Title: Rattus norvegicus Cyclin-dependent kinase inhibitor 1B (Cdkn1b)

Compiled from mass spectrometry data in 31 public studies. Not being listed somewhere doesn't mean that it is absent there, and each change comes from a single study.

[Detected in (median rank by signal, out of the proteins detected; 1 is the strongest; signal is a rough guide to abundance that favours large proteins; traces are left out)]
- cerebellum molecular layer  no. 1200 of 5100 (1 study)
- cerebellar white matter  no. 1400 of 4900 (1 study)
- PC12 cells  no. 1200 of 3900 (1 study)
- nucleus accumbens  no. 1300 of 4600 (1 study)
- medial prefrontal cortex  no. 1500 of 4500 (1 study)
- thymus  no. 1800 of 3800 (1 study)
- glomerulus  no. 2400 of 6200 (1 study)
- neurointermediate lobe of pituitary  no. 2800 of 7400 (2 studies, 2600 to 2900)
- hippocampus  no. 3300 of 8000 (3 studies, 1300 to 4100)
- skeletal muscle  no. 2200 of 3400 (1 study)
- trigeminal ganglion  no. 2600 of 4800 (1 study)
- heart  no. 2900 of 5500 (4 studies, 780 to 3800)
- cortical neurons  no. 2700 of 4700 (1 study)
- kidney  no. 3400 of 7300 (3 studies, 3100 to 3800)
- lung  no. 3500 of 7600 (2 studies, 2600 to 4500)
- frontal cortex  no. 3200 of 5800 (2 studies, 2300 to 4100)
- kidney tubules  no. 3400 of 5900 (1 study)
- cultured neuronal cells  no. 3600 of 6300 (1 study)
- left atrium  no. 3400 of 5600 (1 study)
- spinal cord  no. 3700 of 6700 (2 studies, 3500 to 4000)
- right atrium  no. 3500 of 5700 (1 study)
- cardiomyocytes  no. 3600 of 5500 (1 study)
- left ventricle  no. 3700 of 5400 (1 study)
- bone marrow mesenchymal stromal cells  no. 4900 of 7300 (1 study)

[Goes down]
- angiotumoroid (tumor cells plus microvascular fragments) vs microvascular fragment spheroid — angiotumoroids of primary rat breast tumor cells co-cultured with adipose-derived microvascular fragments in low-attachment culture vs spheroids of rat adipose-derived microvascular fragments grown in low-attachment culture — 2.1× (n=4)
- thapsigargin 200 nM (16 h) vs untreated — rat INS-1E insulinoma cells — 1.5× (n=2)
- thapsigargin 200 nM (24 h) vs untreated — rat INS-1E insulinoma cells — 1.6× (n=2)
- Tbx18 transduction vs GFP transduction — neonatal rat ventricular myocytes in culture — 1.3× (n=5)

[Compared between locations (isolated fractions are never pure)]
- cytoplasm vs total lysate — Rattus norvegicus INS-1E cells — 3.4× higher (n=3)
- tubules vs glomeruli, after ex vivo perifusion — Rattus norvegicus — 2.7× lower (n=3)

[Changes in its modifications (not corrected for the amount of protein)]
- S106 phosphorylation (O08769): DNP vs untreated — differentiated rat L6 myotubes — 4.6× lower (n=4)
- S106 phosphorylation (O08769): aripiprazole vs untreated — differentiated rat L6 myotubes — 2.1× lower (n=4)